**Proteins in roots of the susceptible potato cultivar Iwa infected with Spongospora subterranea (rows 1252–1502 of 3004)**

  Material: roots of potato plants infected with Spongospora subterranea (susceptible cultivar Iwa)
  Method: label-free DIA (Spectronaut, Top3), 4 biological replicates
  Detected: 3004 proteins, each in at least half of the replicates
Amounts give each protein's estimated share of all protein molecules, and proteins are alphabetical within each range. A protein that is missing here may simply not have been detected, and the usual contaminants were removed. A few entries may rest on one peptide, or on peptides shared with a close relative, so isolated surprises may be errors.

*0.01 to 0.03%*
id,protein id,name,matched species
A0A0H5QPW7,A0A0H5QPW7,Tubulin beta chain,Spongospora subterranea
A0A0H5R3N6,A0A0H5R3N6,Ribosomal eL28/Mak16 domain-containing protein,Spongospora subterranea
A0A0H5R4J9,A0A0H5R4J9,40S ribosomal protein S18,Spongospora subterranea
A0A0H5R4K2,A0A0H5R4K2,Uncharacterized protein,Spongospora subterranea
A0A0H5R4K8,A0A0H5R4K8,Tr-type G domain-containing protein,Spongospora subterranea
A0A0H5R4P6,A0A0H5R4P6,Ribosomal protein L30 ferredoxin-like fold domain-containing protein,Spongospora subterranea
A0A0H5R4X0,A0A0H5R4X0,Ribosomal protein L11 C-terminal domain-containing protein,Spongospora subterranea
A0A0H5R5G7,A0A0H5R5G7,RanBD1 domain-containing protein,Spongospora subterranea
A0A0H5RLV2,A0A0H5RLV2,Dipeptidyl peptidase 3,Spongospora subterranea
K9MBM3,K9MBM3,"Beta-1,3-glucanase 28",Solanum tuberosum
LOC102577588,M1ATR5,Tubulin alpha chain,Solanum tuberosum
LOC102577720,M0ZMN7,Catalase,Solanum tuberosum
LOC102577760,M1A703,NtPRp27,Solanum tuberosum
LOC102578664,M1DIW5,Reticuline oxidase,Solanum tuberosum
LOC102578720,M0ZNB0,Ascorbate peroxidase,Solanum tuberosum
LOC102578902,M1DEB7,S-adenosylmethionine synthase,Solanum tuberosum
LOC102579064,M1D1C2,Phi-1 protein,Solanum tuberosum
LOC102579263,M1AM16,Alba domain-containing protein,Solanum tuberosum
LOC102579422,M1A882,Pyruvate kinase,Solanum tuberosum
LOC102579442,M1BYT5,Mechanosensitive ion channel protein,Solanum tuberosum
LOC102579479,M1D0T5,H(+)-exporting diphosphatase,Solanum tuberosum
LOC102579606,M0ZQP4,Aldo/keto reductase 2,Solanum tuberosum
LOC102579808,M1CTL0,NADH dehydrogenase,Solanum tuberosum
LOC102579851,M1D2J2,Glutathione S-transferase,Solanum tuberosum
LOC102580202,M1CGX0,Flotillin-like,Solanum tuberosum
LOC102580579,M1B8V5,50S ribosomal protein L4,Solanum tuberosum
LOC102580720,M1C015,Hydroxymethylbilane synthase,Solanum tuberosum
LOC102580798,M1D0T8,Adenylate cyclase,Solanum tuberosum
LOC102580913,M1B467,"GDP-mannose 4,6-dehydratase",Solanum tuberosum
LOC102581003,M1CCJ2,Signal peptidase complex subunit 2,Solanum tuberosum
LOC102581354,M1BWU0,Folate gamma-glutamyl hydrolase,Solanum tuberosum
LOC102581379,M1AVU8,Mitochondrial import inner membrane translocase subunit,Solanum tuberosum
LOC102581389,M0ZT50,Cupin_5 domain-containing protein,Solanum tuberosum
LOC102581631,M0ZPK8,Aspartic proteinase nepenthesin-1,Solanum tuberosum
LOC102581800,M1B8R6,Zinc binding dehydrogenase,Solanum tuberosum
LOC102581819,M0ZL72,ATP:AMP phosphotransferase,Solanum tuberosum
LOC102582476,M1AIW3,Leucine-rich repeat receptor protein kinase EXS,Solanum tuberosum
LOC102582491,M1BXE8,Nuclear matrix constituent protein 2,Solanum tuberosum
LOC102582955,M1C0X9,Fasciclin-like arabinogalactan protein 10,Solanum tuberosum
LOC102583112,M1C2G1,Germin-like protein,Solanum tuberosum
LOC102583198,M1BE38,NSFL1 cofactor p47,Solanum tuberosum
LOC102583280,M1AU85,Protein LRP16,Solanum tuberosum
LOC102583610,M1C0M5,RNA Binding Protein 45,Solanum tuberosum
LOC102584253,M1D2A9,D-cysteine desulfhydrase,Solanum tuberosum
LOC102584392,M1BPP2,Calcium ion binding protein,Solanum tuberosum
LOC102584848,M1B891,"AMP-activated protein kinase, gamma regulatory subunit",Solanum tuberosum
LOC102584866,M1B5J4,Ribosomal protein L17,Solanum tuberosum
LOC102584885,M0ZVI1,Glucose-6-phosphate 1-epimerase,Solanum tuberosum
LOC102584904,M1DSX3,Indole-3-acetamide hydrolase,Solanum tuberosum
LOC102585116,M1AM30,Pseudouridylate synthase,Solanum tuberosum
LOC102585237,M1B6E2,Enzyme of the cupin superfamily,Solanum tuberosum
LOC102585261,M1AA81,Folate gamma-glutamyl hydrolase,Solanum tuberosum
LOC102585597,M1CE54,Peroxidase,Solanum tuberosum
LOC102585658,M0ZGA7,Proline iminopeptidase,Solanum tuberosum
LOC102585919,M1AU78,"ATP synthase subunit delta', mitochondrial",Solanum tuberosum
LOC102585977,M1A133,BRASSINOSTEROID INSENSITIVE 1-associated receptor kinase 1,Solanum tuberosum
LOC102586015,M1AFC7,H/ACA ribonucleoprotein complex subunit,Solanum tuberosum
LOC102586133,M1BIV0,Tubulin-specific chaperone A,Solanum tuberosum
LOC102586236,M0ZSX2,Purple acid phosphatase,Solanum tuberosum
LOC102586356,M1B6Z5,Subtilisin-like protease,Solanum tuberosum
LOC102586490,M1AJV5,26S proteasome non-ATPase regulatory subunit 2 homolog,Solanum tuberosum
LOC102586513,M0ZN89,ATP binding protein,Solanum tuberosum
LOC102586602,M1BJ45,Pectinesterase,Solanum tuberosum
LOC102586604,M1CR37,Integrin-linked protein kinase,Solanum tuberosum
LOC102586714,M1AHY9,Aluminum-induced protein,Solanum tuberosum
LOC102586757,M1D4T3,2-Hydroxyisoflavanone dehydratase,Solanum tuberosum
LOC102586798,M1A3M7,AB hydrolase-1 domain-containing protein,Solanum tuberosum
LOC102587000,M0ZXR4,Nicotinate phosphoribosyltransferase,Solanum tuberosum
LOC102587061,M1C6Y5,Basic blue copper protein,Solanum tuberosum
LOC102587281,M0ZI03,UDP-apiose/xylose synthase,Solanum tuberosum
LOC102587337,M0ZMH1,Chitinase 134,Solanum tuberosum
LOC102587467,M1BB14,Pectinesterase,Solanum tuberosum
LOC102587500,M1A035,Carboxypeptidase,Solanum tuberosum
LOC102587923,M1CBL9,Glycinamide ribonucleotide synthetase,Solanum tuberosum
LOC102588235,M1BPR6,Thioredoxin 1,Solanum tuberosum
LOC102588393,M1D0R2,Glycosyl hydrolase family 3 protein,Solanum tuberosum
LOC102588417,M1CXH3,Kinase,Solanum tuberosum
LOC102588607,M1CHJ9,ER membrane protein complex subunit 4,Solanum tuberosum
LOC102588675,M1AQQ0,Lupus la ribonucleoprotein,Solanum tuberosum
LOC102588799,M1CLQ7,Carboxypeptidase,Solanum tuberosum
LOC102588868,M1DPR0,Kinase,Solanum tuberosum
LOC102589150,M1A2V8,Sec10,Solanum tuberosum
LOC102589649,M1AQQ5,Eukaryotic translation initiation factor 3 subunit L,Solanum tuberosum
LOC102589664,M1D7P9,Adenylyl cyclase-associated protein,Solanum tuberosum
LOC102589834,M1AM40,25 kDa protein dehydrin,Solanum tuberosum
LOC102590365,M0ZSB2,RAB6-interacting golgin,Solanum tuberosum
LOC102590658,M1BL62,Protein yippee-like,Solanum tuberosum
LOC102590935,M1AE79,Protein disulfide-isomerase,Solanum tuberosum
LOC102591304,M1B932,Ornithine transcarbamylase,Solanum tuberosum
LOC102591755,M1BXL7,Ribosomal protein L12 family protein,Solanum tuberosum
LOC102591805,M1B2L7,Guanosine nucleotide diphosphate dissociation inhibitor,Solanum tuberosum
LOC102591892,M0ZIP7,Nascent polypeptide associated complex alpha subunit,Solanum tuberosum
LOC102591943,M1AYJ8,Calcium-transporting ATPase,Solanum tuberosum
LOC102592023,M1B391,1-aminocyclopropane-1-carboxylate oxidase 2,Solanum tuberosum
LOC102592088,M1BXM4,ADP-ribosylation factor,Solanum tuberosum
LOC102592347,M1CZI3,Heat shock cognate 70 kDa protein 1,Solanum tuberosum
LOC102593301,M1AHH9,Aldo-keto reductase family 4 member C10,Solanum tuberosum
LOC102593443,M0ZSN2,Pyroglutamyl-peptidase I,Solanum tuberosum
LOC102593524,M1D5Y7,"Glutamate-1-semialdehyde 2,1-aminomutase",Solanum tuberosum
LOC102593760,M0ZUC6,Bet_v_1 domain-containing protein,Solanum tuberosum
LOC102594094,M1C5U9,Arginine/serine-rich splicing factor,Solanum tuberosum
LOC102594120,M1ACY1,Bet v I allergen family protein,Solanum tuberosum
LOC102594133,M0ZHG7,Vernalization independence 3,Solanum tuberosum
LOC102594355,M1ADQ4,Annexin,Solanum tuberosum
LOC102594413,M1ABC2,Mo-molybdopterin cofactor sulfurase,Solanum tuberosum
LOC102594458,M0ZXN1,Citrate binding protein,Solanum tuberosum
LOC102594580,M1B0W6,Calcium-binding protein,Solanum tuberosum
LOC102594992,M0ZIP5,Band 7 family protein,Solanum tuberosum
LOC102595604,M0ZS65,Histone deacetylase HDT1,Solanum tuberosum
LOC102595694,M1BJV6,Eukaryotic translation initiation factor 3 subunit C,Solanum tuberosum
LOC102595766,M1CR75,Purple acid phosphatase,Solanum tuberosum
LOC102595835,M1AWY0,Aquaporin PIP-type pTOM75,Solanum tuberosum
LOC102595871,M1BRF5,ABC transporter E family member 2,Solanum tuberosum
LOC102596005,M0ZKB9,Pentatricopeptide repeat-containing protein,Solanum tuberosum
LOC102596043,M0ZGZ5,Copper ion binding protein,Solanum tuberosum
LOC102596270,M1D616,ATP-dependent Clp protease proteolytic subunit,Solanum tuberosum
LOC102596361,M1CQQ1,Glutaredoxin-dependent peroxiredoxin,Solanum tuberosum
LOC102596544,M1CKQ3,Small nuclear ribonucleoprotein E,Solanum tuberosum
LOC102596743,M1AP57,UDP-N-acetylglucosamine pyrophosphorylase,Solanum tuberosum
LOC102596752,M1C6B1,Universal stress protein family protein,Solanum tuberosum
LOC102596899,M1CBT8,ATP phosphoribosyltransferase,Solanum tuberosum
LOC102596982,M1BAU4,Alpha-glucosidase,Solanum tuberosum
LOC102597699,M1AN74,Phospholipase A1,Solanum tuberosum
LOC102597712,M0ZQL1,"Glucan endo-1,3-beta-D-glucosidase",Solanum tuberosum
LOC102597849,M1B3I7,Wound/stress protein,Solanum tuberosum
LOC102597985,M1A1K0,Poly(RC)-binding protein,Solanum tuberosum
LOC102598227,M1CGY6,Probable 6-phosphogluconolactonase,Solanum tuberosum
LOC102598387,M1C9K3,26S proteasome subunit,Solanum tuberosum
LOC102598406,M1D6C7,Betaine aldehyde dehyrogenase,Solanum tuberosum
LOC102598576,M0ZWK1,Ornithine transcarbamylase,Solanum tuberosum
LOC102598578,M1ALT1,WD40 repeat protein,Solanum tuberosum
LOC102598836,M0ZV99,Actin depolymerizing factor 3,Solanum tuberosum
LOC102599525,M0ZM23,Blue (Type 1) copper domain,Solanum tuberosum
LOC102599872,M1B4H0,Ribonuclease,Solanum tuberosum
LOC102600139,M1C4L9,Dirigent protein,Solanum tuberosum
LOC102600266,M1AEP8,Ran binding protein-1,Solanum tuberosum
LOC102600321,M1CXL8,C2 domain-containing protein,Solanum tuberosum
LOC102600424,M1BUB0,Selenium-binding protein,Solanum tuberosum
LOC102600647,M1BYV2,Actin-related protein 4,Solanum tuberosum
LOC102600837,M1BY26,Transitional endoplasmic reticulum ATPase,Solanum tuberosum
LOC102600847,M1BGN4,Cytosolic acetoacetyl-coenzyme A thiolase,Solanum tuberosum
LOC102601418,M1A1E3,Alanine aminotransferase,Solanum tuberosum
LOC102601523,M1APP3,ATP-dependent Clp protease proteolytic subunit,Solanum tuberosum
LOC102601580,M1AAS0,"Histone-lysine N-methyltransferase, H3 lysine-9 specific SUVH1",Solanum tuberosum
LOC102601649,M1B8U4,Pathogen-related protein,Solanum tuberosum
LOC102601722,M0ZQ39,Glutathione S-transferase,Solanum tuberosum
LOC102601892,M1ALZ6,Endoplasmin homolog,Solanum tuberosum
LOC102601905,M1AVZ2,Signal recognition particle 19 kD protein,Solanum tuberosum
LOC102601925,M1C7B2,EMB2394 (EMBRYO DEFECTIVE 2394),Solanum tuberosum
LOC102601957,M1AQY2,Cytosolic acetoacetyl-coenzyme A thiolase,Solanum tuberosum
LOC102602030,M1C931,Transmembrane emp24 domain-containing protein 10,Solanum tuberosum
LOC102602567,M1B8Z7,Succinate dehydrogenase 5,Solanum tuberosum
LOC102602618,M1BSH7,Vesicle-associated membrane protein,Solanum tuberosum
LOC102602975,M1AUK1,Tau class glutathione transferase GSTU45,Solanum tuberosum
LOC102603313,M1A1A0,26S protease regulatory subunit 7 homolog A,Solanum tuberosum
LOC102603485,M0ZPF9,3-methyl-2-oxobutanoate hydroxymethyltransferase,Solanum tuberosum
LOC102604026,M1BU82,E1 ubiquitin-activating enzyme,Solanum tuberosum
LOC102604120,M1BWS8,(S)-2-hydroxy-acid oxidase,Solanum tuberosum
LOC102604365,M1BU83,Gamma interferon inducible lysosomal thiol reductase family protein,Solanum tuberosum
LOC102604413,M1A0J1,Protein arginine n-methyltransferase,Solanum tuberosum
LOC102604493,M1AAU6,Alpha chain of nascent polypeptide associated complex,Solanum tuberosum
LOC102604696,M1AUT7,Delta(24)-sterol reductase,Solanum tuberosum
LOC102604726,M1CKC2,Nucleoside diphosphate kinase,Solanum tuberosum
LOC102604732,M1BCZ3,Aspartic proteinase,Solanum tuberosum
LOC102604810,M1AM09,Subtilisin-type protease,Solanum tuberosum
LOC102604867,M1B4X6,Steroid binding protein,Solanum tuberosum
LOC102605032,M0ZRV7,Clavaminate synthase,Solanum tuberosum
LOC102605285,M1E043,Threonyl-tRNA synthetase,Solanum tuberosum
LOC102605861,M1D3U0,Cytokinin dehydrogenase,Solanum tuberosum
LOC102606045,M1DTA0,Pectinesterase,Solanum tuberosum
LOC102606091,M1BPA8,DNA binding protein,Solanum tuberosum
LOC102606289,M1D253,Nucleoredoxin,Solanum tuberosum
LOC102606334,M0ZN23,Eukaryotic translation initiation factor 3 subunit B,Solanum tuberosum
LOC102606407,M1C0N9,Sulfurtransferase,Solanum tuberosum
LOC107060124,M1CX63,Fasciclin-like arabinogalactan protein 10,Solanum tuberosum
M0ZIE9,M0ZIE9,CAAX farnesyltransferase subunit beta,Solanum tuberosum
M0ZIY3,M0ZIY3,CAPIP2,Solanum tuberosum
M0ZJ84,M0ZJ84,Glycine-rich RNA binding protein,Solanum tuberosum
M0ZJA6,M0ZJA6,"Glucan endo-1,3-beta-D-glucosidase",Solanum tuberosum
M0ZKA3,M0ZKA3,Acyl-[acyl-carrier-protein] desaturase,Solanum tuberosum
M0ZMR9,M0ZMR9,Glycine-rich protein 2,Solanum tuberosum
M0ZMW3,M0ZMW3,Phospholipase C,Solanum tuberosum
M0ZN55,M0ZN55,RNA binding protein,Solanum tuberosum
M0ZXE2,M0ZXE2,P69E protein,Solanum tuberosum
M0ZXE7,M0ZXE7,ADP-sugar diphosphatase,Solanum tuberosum
M0ZY46,M0ZY46,"Ferredoxin--NADP reductase, chloroplastic",Solanum tuberosum
M0ZYR0,M0ZYR0,Tubulin alpha chain,Solanum tuberosum
M1A1S5,M1A1S5,Major intrinsic protein 1,Solanum tuberosum
M1A2S2,M1A2S2,Aminocarboxymuconate-semialdehyde decarboxylase,Solanum tuberosum
M1A7X7,M1A7X7,Ribosomal protein L28,Solanum tuberosum
M1AFP3,M1AFP3,Protein arginine n-methyltransferase,Solanum tuberosum
M1ALL9,M1ALL9,Microsomal prostaglandin E synthase 2,Solanum tuberosum
M1AME9,M1AME9,Multicopper oxidase,Solanum tuberosum
M1AP42,M1AP42,Pyrroline-5-carboxylate reductase,Solanum tuberosum
M1APC7,M1APC7,"Acidic class II 1,3-beta-glucanase",Solanum tuberosum
M1AZ83,M1AZ83,"Glucan endo-1,3-beta-D-glucosidase",Solanum tuberosum
M1B045,M1B045,Germin-like protein,Solanum tuberosum
M1B0U3,M1B0U3,5'-phosphoribosylglycinamide transformylase,Solanum tuberosum
M1B3Z6,M1B3Z6,WD-repeat protein,Solanum tuberosum
M1B7S1,M1B7S1,N-carbamyl-L-amino acid amidohydrolase,Solanum tuberosum
M1B8B0,M1B8B0,Nucleoside diphosphate kinase,Solanum tuberosum
M1BAZ8,M1BAZ8,Amine oxidase,Solanum tuberosum
M1BDB3,M1BDB3,Phosphotransferase,Solanum tuberosum
M1BE45,M1BE45,Sucrose synthase,Solanum tuberosum
M1BEI3,M1BEI3,Probable cytosolic iron-sulfur protein assembly protein CIAO1 homolog,Solanum tuberosum
M1BF30,M1BF30,Proteasome endopeptidase complex,Solanum tuberosum
M1BIV5,M1BIV5,Purple acid phosphatase,Solanum tuberosum
M1BJ88,M1BJ88,Kelch repeat-containing protein,Solanum tuberosum
M1BM17,M1BM17,Aldehyde oxidase,Solanum tuberosum
M1BNV4,M1BNV4,non-specific serine/threonine protein kinase,Solanum tuberosum
M1BQX5,M1BQX5,Phosphoglycolate phosphatase,Solanum tuberosum
M1BSR3,M1BSR3,Sulfite oxidase,Solanum tuberosum
M1BXB2,M1BXB2,Fasciclin-like arabinogalactan protein 14,Solanum tuberosum
M1BZJ8,M1BZJ8,Laccase,Solanum tuberosum
M1C0Z5,M1C0Z5,C2 domain-containing protein,Solanum tuberosum
M1C4P6,M1C4P6,Sn-1 protein,Solanum tuberosum
M1C7M8,M1C7M8,Endo beta n-acetylglucosaminidase,Solanum tuberosum
M1C8Z7,M1C8Z7,Gamma aminobutyrate transaminase isoform3,Solanum tuberosum
M1C9V9,M1C9V9,1-deoxy-D-xylulose-5-phosphate reductoisomerase,Solanum tuberosum
M1CA86,M1CA86,NAD(P)H-hydrate epimerase,Solanum tuberosum
M1CA88,M1CA88,Mannose-1-phosphate guanyltransferase,Solanum tuberosum
M1CAV4,M1CAV4,WD-repeat protein,Solanum tuberosum
M1CF07,M1CF07,Pyruvate kinase,Solanum tuberosum
M1CFI4,M1CFI4,Nitrite reductase,Solanum tuberosum
M1CIM1,M1CIM1,ATP synthase protein MI25,Solanum tuberosum
M1CLN3,M1CLN3,Zinc protease,Solanum tuberosum
M1CP93,M1CP93,L-ascorbate oxidase,Solanum tuberosum
M1CPC7,M1CPC7,RNA binding protein,Solanum tuberosum
M1CPX7,M1CPX7,GrpE protein homolog,Solanum tuberosum
M1CQM7,M1CQM7,Beta-fructofuranosidase,Solanum tuberosum
M1CRA9,M1CRA9,Uncharacterized protein,Solanum tuberosum
M1CSB5,M1CSB5,Dihydrodipicolinate reductase,Solanum tuberosum
M1CT28,M1CT28,Protein kinase,Solanum tuberosum
M1CTX8,M1CTX8,T2-type RNase,Solanum tuberosum
M1CX91,M1CX91,"Glucan endo-1,3-beta-D-glucosidase",Solanum tuberosum
M1CX99,M1CX99,Cystathionine beta-lyase,Solanum tuberosum
M1CZE3,M1CZE3,Laccase,Solanum tuberosum
M1CZK6,M1CZK6,Sorting and assembly machinery (Sam50) protein,Solanum tuberosum
M1D1L1,M1D1L1,Acyl-CoA-binding protein,Solanum tuberosum
M1D545,M1D545,"Glucan endo-1,3-beta-D-glucosidase",Solanum tuberosum
M1D6Y6,M1D6Y6,Root border cell-specific protein,Solanum tuberosum
M1D749,M1D749,Isochorismatase domain-containing protein,Solanum tuberosum
M1DAZ3,M1DAZ3,Glycosyltransferase,Solanum tuberosum
MT-CYB,P29757,Cytochrome b,Solanum tuberosum
P08454,P08454,Wound-induced proteinase inhibitor 1,Solanum tuberosum
P42056,P42056,Mitochondrial outer membrane protein porin of 36 kDa,Solanum tuberosum
PFP-BETA,P21343,Pyrophosphate--fructose 6-phosphate 1-phosphotransferase subunit beta,Solanum tuberosum
pr1b,Q941G6,Cytoplasmic small heat shock protein class I,Solanum tuberosum
R1,M1ACN9,Starch-granule-bound R1 protein,Solanum tuberosum
rbcL,P25079,Ribulose bisphosphate carboxylase large chain,Solanum tuberosum
SS16,M0ZT40,Sucrose synthase,Solanum tuberosum